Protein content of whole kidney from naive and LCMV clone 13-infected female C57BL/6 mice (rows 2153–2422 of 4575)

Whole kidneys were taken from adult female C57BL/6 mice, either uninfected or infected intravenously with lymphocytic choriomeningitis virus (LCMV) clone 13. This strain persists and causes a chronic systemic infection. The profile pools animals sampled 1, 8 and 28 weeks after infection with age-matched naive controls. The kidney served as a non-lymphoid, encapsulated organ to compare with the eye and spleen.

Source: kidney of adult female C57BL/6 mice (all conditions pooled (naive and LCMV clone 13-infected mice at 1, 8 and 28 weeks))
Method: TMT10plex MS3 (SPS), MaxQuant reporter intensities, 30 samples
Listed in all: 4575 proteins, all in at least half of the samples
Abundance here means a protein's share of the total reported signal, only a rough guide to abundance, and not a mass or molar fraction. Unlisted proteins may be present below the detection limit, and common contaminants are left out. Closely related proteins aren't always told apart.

2153. Nudt7, Peroxisomal coenzyme A diphosphatase NUDT7 [Q99P30] — 31 ppm
2154. Actr10, Actin-related protein 10 [Q9QZB7] — 31 ppm
2155. Gsk3b, Glycogen synthase kinase-3 beta [Q9WV60] — 31 ppm
2156. Pygm, Glycogen phosphorylase, muscle form [Q9WUB3] — 31 ppm
2157. Birc6, Dual E2 ubiquitin-conjugating enzyme/E3 ubiquitin-protein ligase BIRC6 [O88738] — 31 ppm
2158. Bcl2l13, Bcl-2-like protein 13 [P59017] — 31 ppm
2159. Usp47, Ubiquitin carboxyl-terminal hydrolase 47 [Q8BY87] — 31 ppm
2160. Mrpl15, Large ribosomal subunit protein uL15m [Q9CPR5] — 31 ppm
2161. Ca4, Carbonic anhydrase 4 [Q64444] — 31 ppm
2162. Cpsf6, Cleavage and polyadenylation specificity factor subunit 6 [Q6NVF9] — 31 ppm
2163. Inpp5b, Type II inositol 1,4,5-trisphosphate 5-phosphatase [Q8K337] — 31 ppm
2164. Mrpl46, Large ribosomal subunit protein mL46 [Q9EQI8] — 31 ppm
2165. Selenoo, Protein adenylyltransferase SelO, mitochondrial [Q9DBC0] — 31 ppm
2166. Ubtf, Nucleolar transcription factor 1 [P25976] — 31 ppm
2167. Ccdc186, Coiled-coil domain-containing protein 186 [Q8C9S4] — 31 ppm
2168. Dbn1, Drebrin [Q9QXS6] — 31 ppm
2169. Abcc1, Multidrug resistance-associated protein 1 [O35379] — 31 ppm
2170. Eps8, Epidermal growth factor receptor kinase substrate 8 [Q08509] — 31 ppm
2171. Csk, Tyrosine-protein kinase CSK [P41241] — 31 ppm
2172. Mia3, Transport and Golgi organization protein 1 homolog [Q8BI84] — 31 ppm
2173. Letmd1, LETM1 domain-containing protein 1 [Q924L1] — 31 ppm
2174. Abcf1, ATP-binding cassette sub-family F member 1 [Q6P542] — 31 ppm
2175. Htatip2, Protein HTATIP2 [Q9Z2G9] — 31 ppm
2176. Fkbp1a, Peptidyl-prolyl cis-trans isomerase FKBP1A [P26883] — 31 ppm
2177. Arl3, ADP-ribosylation factor-like protein 3 [Q9WUL7] — 31 ppm
2178. Clptm1, Putative lipid scramblase CLPTM1 [Q8VBZ3] — 31 ppm
2179. Arvcf, Splicing regulator ARVCF [P98203] — 31 ppm
2180. Ivns1abp, Influenza virus NS1A-binding protein homolog [Q920Q8] — 31 ppm
2181. Arl8b, ADP-ribosylation factor-like protein 8B [Q9CQW2] — 31 ppm
2182. Rab22a/Rab31, Ras-related protein Rab-22A [P35285] — 31 ppm
2183. Cds2, Phosphatidate cytidylyltransferase 2 [Q99L43] — 31 ppm
2184. Rap1gap, Rap1 GTPase-activating protein 1 [A2ALS5] — 31 ppm
2185. Rabgap1l, Rab GTPase-activating protein 1-like [A6H6A9] — 31 ppm
2186. Emc7, Endoplasmic reticulum membrane protein complex subunit 7 [Q9EP72] — 30 ppm
2187. Prkaca, cAMP-dependent protein kinase catalytic subunit alpha [P05132] — 30 ppm
2188. Htatsf1, 17S U2 SnRNP complex component HTATSF1 [Q8BGC0] — 30 ppm
2189. Ca12, Carbonic anhydrase 12 [Q8CI85] — 30 ppm
2190. Flad1, FAD synthase [Q8R123] — 30 ppm
2191. Snx8, Sorting nexin-8 [Q8CFD4] — 30 ppm
2192. Smarca4, SWI/SNF-related matrix-associated actin-dependent regulator of chromatin subfamily A member 4 [Q3TKT4] — 30 ppm
2193. Rmnd1, Required for meiotic nuclear division protein 1 homolog [Q8CI78] — 30 ppm
2194. Myg1, MYG1 exonuclease [Q9JK81] — 30 ppm
2195. Washc4, WASH complex subunit 4 [Q3UMB9] — 30 ppm
2196. Gps1, COP9 signalosome complex subunit 1 [Q99LD4] — 30 ppm
2197. Csnk2b, Casein kinase II subunit beta [P67871] — 30 ppm
2198. Mup18/Mup6/Mup17/…, Major urinary protein 18 [A2BIM8] — 30 ppm
2199. Aoc3, Amine oxidase [copper-containing] 3 [O70423] — 30 ppm
2200. Akap12, A-kinase anchor protein 12 [Q9WTQ5] — 30 ppm
2201. Arhgef7, Rho guanine nucleotide exchange factor 7 [Q9ES28] — 30 ppm
2202. Eif3m, Eukaryotic translation initiation factor 3 subunit M [Q99JX4] — 30 ppm
2203. Abi1, Abl interactor 1 [Q8CBW3] — 30 ppm
2204. Dync1li2, Cytoplasmic dynein 1 light intermediate chain 2 [Q6PDL0] — 30 ppm
2205. Osbpl9, Oxysterol-binding protein-related protein 9 [A2A8Z1] — 30 ppm
2206. Tmx2, Thioredoxin-related transmembrane protein 2 [Q9D710] — 30 ppm
2207. Enpp1, Ectonucleotide pyrophosphatase/phosphodiesterase family member 1 [P06802] — 30 ppm
2208. Ndufb6, NADH dehydrogenase [ubiquinone] 1 beta subcomplex subunit 6 [Q3UIU2] — 30 ppm
2209. Sirt2, NAD-dependent protein deacetylase sirtuin-2 [Q8VDQ8] — 30 ppm
2210. Cpq, Carboxypeptidase Q [Q9WVJ3] — 30 ppm
2211. Crym, Ketimine reductase mu-crystallin [O54983] — 30 ppm
2212. Mtor, Serine/threonine-protein kinase mTOR [Q9JLN9] — 30 ppm
2213. G6pc1, Glucose-6-phosphatase catalytic subunit 1 [P35576] — 30 ppm
2214. Plekha6, Pleckstrin homology domain-containing family A member 6 [Q7TQG1] — 30 ppm
2215. Txnrd3, Thioredoxin reductase 3 [Q99MD6] — 30 ppm
2216. Kcnj1, ATP-sensitive inward rectifier potassium channel 1 [O88335] — 30 ppm
2217. Ermp1, Endoplasmic reticulum metallopeptidase 1 [Q3UVK0] — 30 ppm
2218. Lancl2, LanC-like protein 2 [Q9JJK2] — 30 ppm
2219. Wipi2, WD repeat domain phosphoinositide-interacting protein 2 [Q80W47] — 29 ppm
2220. Nup210, Nuclear pore membrane glycoprotein 210 [Q9QY81] — 29 ppm
2221. Mrpl16, Large ribosomal subunit protein uL16m [Q99N93] — 29 ppm
2222. Sdc4, Syndecan-4 [O35988] — 29 ppm
2223. Casp8, Caspase-8 [O89110] — 29 ppm
2224. Dnajc12, DnaJ homolog subfamily C member 12 [Q9R022] — 29 ppm
2225. Plau, Urokinase-type plasminogen activator [P06869] — 29 ppm
2226. Ndufaf8, NADH dehydrogenase [ubiquinone] 1 alpha subcomplex assembly factor 8 [A2AMZ4] — 29 ppm
2227. Slc25a22, Mitochondrial glutamate carrier 1 [Q9D6M3] — 29 ppm
2228. Pnpo, Pyridoxine-5'-phosphate oxidase [Q91XF0] — 29 ppm
2229. Tmx1, Thioredoxin-related transmembrane protein 1 [Q8VBT0] — 29 ppm
2230. Rbp1, Retinol-binding protein 1 [Q00915] — 29 ppm
2231. Gramd1b, Protein Aster-B [Q80TI0] — 29 ppm
2232. Osbpl3, Oxysterol-binding protein-related protein 3 [Q9DBS9] — 29 ppm
2233. Tmem109, Voltage-gated monoatomic cation channel TMEM109 [Q3UBX0] — 29 ppm
2234. Iba57, Iron-sulfur cluster assembly factor IBA57, mitochondrial [Q8CAK1] — 29 ppm
2235. Tpp2, Tripeptidyl-peptidase 2 [Q64514] — 29 ppm
2236. Mrps12, Small ribosomal subunit protein uS12m [O35680] — 29 ppm
2237. Faf2, FAS-associated factor 2 [Q3TDN2] — 29 ppm
2238. Trpv4, Transient receptor potential cation channel subfamily V member 4 [Q9EPK8] — 29 ppm
2239. Slc25a42, Mitochondrial coenzyme A transporter SLC25A42 [Q8R0Y8] — 29 ppm
2240. Gimap8, GTPase IMAP family member 8 [Q75N62] — 29 ppm
2241. Adck5, Uncharacterized aarF domain-containing protein kinase 5 [Q80V03] — 29 ppm
2242. Ptrh2, Peptidyl-tRNA hydrolase 2, mitochondrial [Q8R2Y8] — 29 ppm
2243. Cd47, Leukocyte surface antigen CD47 [Q61735] — 29 ppm
2244. Fcsk, L-fucose kinase [Q7TMC8] — 29 ppm
2245. Ppm1h, Protein phosphatase 1H [Q3UYC0] — 29 ppm
2246. Fabp5, Fatty acid-binding protein 5 [Q05816] — 29 ppm
2247. Afg3l1, Mitochondrial inner membrane m-AAA protease component AFG3L1 [Q920A7] — 29 ppm
2248. Pcbd2, Pterin-4-alpha-carbinolamine dehydratase 2 [Q9CZL5] — 29 ppm
2249. Myl9, Myosin regulatory light polypeptide 9 [Q9CQ19] — 29 ppm
2250. Shpk, Sedoheptulokinase [Q9D5J6] — 29 ppm
2251. Mtatp6, ATP synthase F(0) complex subunit a [P00848] — 29 ppm
2252. Lrp1, Prolow-density lipoprotein receptor-related protein 1 [Q91ZX7] — 28 ppm
2253. Lrrfip1, Leucine-rich repeat flightless-interacting protein 1 [Q3UZ39] — 28 ppm
2254. Ptpra, Receptor-type tyrosine-protein phosphatase alpha [P18052] — 28 ppm
2255. Sco1, Protein SCO1 homolog, mitochondrial [Q5SUC9] — 28 ppm
2256. Ndufa3, NADH dehydrogenase [ubiquinone] 1 alpha subcomplex subunit 3 [Q9CQ91] — 28 ppm
2257. Ergic1, Endoplasmic reticulum-Golgi intermediate compartment protein 1 [Q9DC16] — 28 ppm
2258. A1bg, Alpha-1B-glycoprotein [Q19LI2] — 28 ppm
2259. Ppp3ca, Protein phosphatase 3 catalytic subunit alpha [P63328] — 28 ppm
2260. Ccs, Copper chaperone for superoxide dismutase [Q9WU84] — 28 ppm
2261. Fam151a, Protein FAM151A [Q8QZW3] — 28 ppm
2262. Ace2, Angiotensin-converting enzyme 2 [Q8R0I0] — 28 ppm
2263. Xrcc6, X-ray repair cross-complementing protein 6 [P23475] — 28 ppm
2264. Atp2b4, Plasma membrane calcium-transporting ATPase 4 [Q6Q477] — 28 ppm
2265. Creld2, Protein disulfide isomerase Creld2 [Q9CYA0] — 28 ppm
2266. Akap9, A-kinase anchor protein 9 [Q70FJ1] — 28 ppm
2267. Slc27a1, Long-chain fatty acid transport protein 1 [Q60714] — 28 ppm
2268. Arhgap5, Rho GTPase-activating protein 5 [P97393] — 28 ppm
2269. Pfn2, Profilin-2 [Q9JJV2] — 28 ppm
2270. Tmem135, Transmembrane protein 135 [Q9CYV5] — 28 ppm
2271. Ddx39a, ATP-dependent RNA helicase DDX39A [Q8VDW0] — 28 ppm
2272. Nutf2, Nuclear transport factor 2 [P61971] — 28 ppm
2273. Arl1, ADP-ribosylation factor-like protein 1 [P61211] — 28 ppm
2274. Hook1, Protein Hook homolog 1 [Q8BIL5] — 28 ppm
2275. Mcat, Malonyl-CoA-acyl carrier protein transacylase, mitochondrial [Q8R3F5] — 28 ppm
2276. Golga4, Golgin subfamily A member 4 [Q91VW5] — 28 ppm
2277. Ndufv3, NADH dehydrogenase [ubiquinone] flavoprotein 3, mitochondrial [Q8BK30] — 28 ppm
2278. Dock9, Dedicator of cytokinesis protein 9 [Q8BIK4] — 27 ppm
2279. Arfgap2, ADP-ribosylation factor GTPase-activating protein 2 [Q99K28] — 27 ppm
2280. Mgst3, Glutathione S-transferase 3, mitochondrial [Q9CPU4] — 27 ppm
2281. Psmb8, Proteasome subunit beta type-8 [P28063] — 27 ppm
2282. G3bp2, Ras GTPase-activating protein-binding protein 2 [P97379] — 27 ppm
2283. Dnm3, Dynamin-3 [Q8BZ98] — 27 ppm
2284. Map2k2, Dual specificity mitogen-activated protein kinase kinase 2 [Q63932] — 27 ppm
2285. Wdfy1, WD repeat and FYVE domain-containing protein 1 [E9Q4P1] — 27 ppm
2286. Cops3, COP9 signalosome complex subunit 3 [O88543] — 27 ppm
2287. Arl6ip5, PRA1 family protein 3 [Q8R5J9] — 27 ppm
2288. Mat2b, Methionine adenosyltransferase 2 subunit beta [Q99LB6] — 27 ppm
2289. Krt19, Keratin, type I cytoskeletal 19 [P19001] — 27 ppm
2290. Tmpo, Lamina-associated polypeptide 2, isoforms alpha/zeta [Q61033] — 27 ppm
2291. Pdia5, Protein disulfide-isomerase A5 [Q921X9] — 27 ppm
2292. Hrg, Histidine-rich glycoprotein [Q9ESB3] — 27 ppm
2293. Igf1r, Insulin-like growth factor 1 receptor [Q60751] — 27 ppm
2294. Ca14, Carbonic anhydrase 14 [Q9WVT6] — 27 ppm
2295. Slc5a12, Sodium-coupled monocarboxylate transporter 2 [Q49B93] — 27 ppm
2296. Htt, Huntingtin [P42859] — 27 ppm
2297. Ube2v1, Ubiquitin-conjugating enzyme E2 variant 1 [Q9CZY3] — 27 ppm
2298. Cert1, Ceramide transfer protein [Q9EQG9] — 27 ppm
2299. Ndrg3, Protein NDRG3 [Q9QYF9] — 27 ppm
2300. Hacd3, Very-long-chain (3R)-3-hydroxyacyl-CoA dehydratase 3 [Q8K2C9] — 27 ppm
2301. Rab4a, Ras-related protein Rab-4A [P56371] — 27 ppm
2302. Mrpl2, Large ribosomal subunit protein uL2m [Q9D773] — 27 ppm
2303. Stag2, Cohesin subunit SA-2 [O35638] — 26 ppm
2304. Ascc3, Activating signal cointegrator 1 complex subunit 3 [E9PZJ8] — 26 ppm
2305. Lsm2, U6 snRNA-associated Sm-like protein LSm2 [O35900] — 26 ppm
2306. Ubxn4, UBX domain-containing protein 4 [Q8VCH8] — 26 ppm
2307. Abraxas2, BRISC complex subunit Abraxas 2 [Q3TCJ1] — 26 ppm
2308. Acsl4, Long-chain-fatty-acid--CoA ligase 4 [Q9QUJ7] — 26 ppm
2309. Txndc12, Thioredoxin domain-containing protein 12 [Q9CQU0] — 26 ppm
2310. Coq4, Ubiquinone biosynthesis protein COQ4 homolog, mitochondrial [Q8BGB8] — 26 ppm
2311. Tmlhe, Trimethyllysine dioxygenase, mitochondrial [Q91ZE0] — 26 ppm
2312. Eif4g3, Eukaryotic translation initiation factor 4 gamma 3 [Q80XI3] — 26 ppm
2313. Hnrnph2, Heterogeneous nuclear ribonucleoprotein H2 [P70333] — 26 ppm
2314. Kcnj16, Inward rectifier potassium channel 16 [Q9Z307] — 26 ppm
2315. Zc3h18, Zinc finger CCCH domain-containing protein 18 [Q0P678] — 26 ppm
2316. Calml4, Calmodulin-like protein 4 [Q91WQ9] — 26 ppm
2317. Tinagl1, Tubulointerstitial nephritis antigen-like [Q99JR5] — 26 ppm
2318. Trmt10c, tRNA methyltransferase 10 homolog C [Q3UFY8] — 26 ppm
2319. Isca1, Iron-sulfur cluster assembly 1 homolog, mitochondrial [Q9D924] — 26 ppm
2320. Lrrc9, Leucine-rich repeat-containing protein 9 [Q8CDN9] — 26 ppm
2321. Alcam, CD166 antigen [Q61490] — 26 ppm
2322. Rab11fip3, Rab11 family-interacting protein 3 [Q8CHD8] — 26 ppm
2323. Sf1, Splicing factor 1 [Q64213] — 26 ppm
2324. Mrpl3, Large ribosomal subunit protein uL3m [Q99N95] — 26 ppm
2325. Eif3k, Eukaryotic translation initiation factor 3 subunit K [Q9DBZ5] — 26 ppm
2326. Timm13, Mitochondrial import inner membrane translocase subunit Tim13 [P62075] — 26 ppm
2327. Chp1, Calcineurin B homologous protein 1 [P61022] — 26 ppm
2328. Scrn3, Secernin-3 [Q3TMH2] — 26 ppm
2329. Slc25a51, Mitochondrial nicotinamide adenine dinucleotide transporter SLC25A51 [Q5HZI9] — 26 ppm
2330. Dnajc9, DnaJ homolog subfamily C member 9 [Q91WN1] — 26 ppm
2331. Trappc11, Trafficking protein particle complex subunit 11 [B2RXC1] — 26 ppm
2332. Cul2, Cullin-2 [Q9D4H8] — 26 ppm
2333. B2m, Beta-2-microglobulin [P01887] — 26 ppm
2334. Ambp, Protein AMBP [Q07456] — 26 ppm
2335. Parvb, Beta-parvin [Q9ES46] — 26 ppm
2336. Ndufaf4, NADH dehydrogenase [ubiquinone] 1 alpha subcomplex assembly factor 4 [Q9D1H6] — 26 ppm
2337. Afm, Afamin [O89020] — 25 ppm
2338. P4ha1, Prolyl 4-hydroxylase subunit alpha-1 [Q60715] — 25 ppm
2339. Fbxo22, F-box only protein 22 [Q78JE5] — 25 ppm
2340. Gar1, H/ACA ribonucleoprotein complex subunit 1 [Q9CY66] — 25 ppm
2341. Usp4, Ubiquitin carboxyl-terminal hydrolase 4 [P35123] — 25 ppm
2342. Col4a1, Collagen alpha-1(IV) chain [P02463] — 25 ppm
2343. Cars2, Probable cysteine--tRNA ligase, mitochondrial [Q8BYM8] — 25 ppm
2344. Drg1, Developmentally-regulated GTP-binding protein 1 [P32233] — 25 ppm
2345. Prpf6, Pre-mRNA-processing factor 6 [Q91YR7] — 25 ppm
2346. Mapkapk2, MAP kinase-activated protein kinase 2 [P49138] — 25 ppm
2347. Ppme1, Protein phosphatase methylesterase 1 [Q8BVQ5] — 25 ppm
2348. Atxn10, Ataxin-10 [P28658] — 25 ppm
2349. Ppp1cb, Serine/threonine-protein phosphatase PP1-beta catalytic subunit [P62141] — 25 ppm
2350. Pik3c2a, Phosphatidylinositol 4-phosphate 3-kinase C2 domain-containing subunit alpha [Q61194] — 25 ppm
2351. Mmrn2, Multimerin-2 [A6H6E2] — 25 ppm
2352. Rbm17, Splicing factor 45 [Q8JZX4] — 25 ppm
2353. Vps25, Vacuolar protein-sorting-associated protein 25 [Q9CQ80] — 25 ppm
2354. Rab17, Ras-related protein Rab-17 [P35292] — 25 ppm
2355. Mmaa, Methylmalonic aciduria type A homolog, mitochondrial [Q8C7H1] — 25 ppm
2356. Clrn3, Clarin-3 [Q8BHH8] — 25 ppm
2357. Hspa2, Heat shock-related 70 kDa protein 2 [P17156] — 25 ppm
2358. Ccdc22, Coiled-coil domain-containing protein 22 [Q9JIG7] — 25 ppm
2359. Cdk5rap3, CDK5 regulatory subunit-associated protein 3 [Q99LM2] — 25 ppm
2360. Ythdf3/Ythdf1/Ythdf2, YTH domain-containing family protein 3 [Q8BYK6] — 25 ppm
2361. Slc44a2, Choline transporter-like protein 2 [Q8BY89] — 25 ppm
2362. Tax1bp3, Tax1-binding protein 3 [Q9DBG9] — 25 ppm
2363. St14, Suppressor of tumorigenicity 14 protein homolog [P56677] — 25 ppm
2364. Nudt21, Cleavage and polyadenylation specificity factor subunit 5 [Q9CQF3] — 24 ppm
2365. Akap8, A-kinase anchor protein 8 [Q9DBR0] — 24 ppm
2366. Mrpl9, Large ribosomal subunit protein bL9m [Q99N94] — 24 ppm
2367. Kpna4, Importin subunit alpha-3 [O35343] — 24 ppm
2368. Impa2, Inositol monophosphatase 2 [Q91UZ5] — 24 ppm
2369. Golph3, Golgi phosphoprotein 3 [Q9CRA5] — 24 ppm
2370. Eng, Endoglin [Q63961] — 24 ppm
2371. Itm2b, Integral membrane protein 2B [O89051] — 24 ppm
2372. Pecam1, Platelet endothelial cell adhesion molecule [Q08481] — 24 ppm
2373. Crkl, Crk-like protein [P47941] — 24 ppm
2374. Srpra, Signal recognition particle receptor subunit alpha [Q9DBG7] — 24 ppm
2375. Slc29a1, Equilibrative nucleoside transporter 1 [Q9JIM1] — 24 ppm
2376. Acot11, Acyl-coenzyme A thioesterase 11 [Q8VHQ9] — 24 ppm
2377. Tnpo3, Transportin-3 [Q6P2B1] — 24 ppm
2378. Smim24, Small integral membrane protein 24 [Q0VG18] — 24 ppm
2379. Ssrp1, FACT complex subunit SSRP1 [Q08943] — 24 ppm
2380. Enah, Protein enabled homolog [Q03173] — 24 ppm
2381. Scyl2, SCY1-like protein 2 [Q8CFE4] — 24 ppm
2382. Arpc5l, Actin-related protein 2/3 complex subunit 5-like protein [Q9D898] — 24 ppm
2383. Wdr48, WD repeat-containing protein 48 [Q8BH57] — 24 ppm
2384. Mbnl2/Mbnl1/Mbnl3, Muscleblind-like protein 2 [Q8C181] — 24 ppm
2385. Fermt1, Fermitin family homolog 1 [P59113] — 24 ppm
2386. Tbcd, Tubulin-specific chaperone D [Q8BYA0] — 24 ppm
2387. Slc22a4, Solute carrier family 22 member 4 [Q9Z306] — 24 ppm
2388. Pnpla6, Patatin-like phospholipase domain-containing protein 6 [Q3TRM4] — 24 ppm
2389. Epb42, Protein 4.2 [P49222] — 24 ppm
2390. FAF1, FAS-associated factor 1 [Q9UNN5] — 24 ppm
2391. Fam98b, Protein FAM98B [Q80VD1] — 24 ppm
2392. Tbrg4, FAST kinase domain-containing protein 4 [Q91YM4] — 24 ppm
2393. Prmt5, Protein arginine N-methyltransferase 5 [Q8CIG8] — 24 ppm
2394. Aimp2, Aminoacyl tRNA synthase complex-interacting multifunctional protein 2 [Q8R010] — 24 ppm
2395. Efr3a, Protein EFR3 homolog A [Q8BG67] — 24 ppm
2396. Nt5c, 5'(3')-deoxyribonucleotidase, cytosolic type [Q9JM14] — 24 ppm
2397. Larp1, La-related protein 1 [Q6ZQ58] — 24 ppm
2398. Tnc, Tenascin [Q80YX1] — 24 ppm
2399. Ctbs, Di-N-acetylchitobiase [Q8R242] — 24 ppm
2400. Ccdc51, Mitochondrial potassium channel [Q3URS9] — 24 ppm
2401. Rab3gap2, Rab3 GTPase-activating protein non-catalytic subunit [Q8BMG7] — 24 ppm
2402. Ciapin1, Anamorsin [Q8WTY4] — 24 ppm
2403. Vps52, Vacuolar protein sorting-associated protein 52 homolog [Q8C754] — 24 ppm
2404. Arl6, ADP-ribosylation factor-like protein 6 [O88848] — 24 ppm
2405. Tsn, Translin [Q62348] — 23 ppm
2406. Sat2, Thialysine N-epsilon-acetyltransferase [Q6P8J2] — 23 ppm
2407. Abca3, Phospholipid-transporting ATPase ABCA3 [Q8R420] — 23 ppm
2408. Twf2, Twinfilin-2 [Q9Z0P5] — 23 ppm
2409. Abhd16a, Phosphatidylserine lipase ABHD16A [Q9Z1Q2] — 23 ppm
2410. Pnpla8, Calcium-independent phospholipase A2-gamma [Q8K1N1] — 23 ppm
2411. Nub1, NEDD8 ultimate buster 1 [P54729] — 23 ppm
2412. Acp1, Low molecular weight phosphotyrosine protein phosphatase [Q9D358] — 23 ppm
2413. Naa50, N-alpha-acetyltransferase 50 [Q6PGB6] — 23 ppm
2414. Cnbp, CCHC-type zinc finger nucleic acid binding protein [P53996] — 23 ppm
2415. Vtn, Vitronectin [P29788] — 23 ppm
2416. Esyt2, Extended synaptotagmin-2 [Q3TZZ7] — 23 ppm
2417. Ngly1, Peptide-N(4)-(N-acetyl-beta-glucosaminyl)asparagine amidase [Q9JI78] — 23 ppm
2418. Cyrib, CYFIP-related Rac1 interactor B [Q921M7] — 23 ppm
2419. Gnpda2, Glucosamine-6-phosphate deaminase 2 [Q9CRC9] — 23 ppm
2420. Mrps5, Small ribosomal subunit protein uS5m [Q99N87] — 23 ppm
2421. Mrrf, Ribosome-recycling factor, mitochondrial [Q9D6S7] — 23 ppm
2422. Stx4, Syntaxin-4 [P70452] — 23 ppm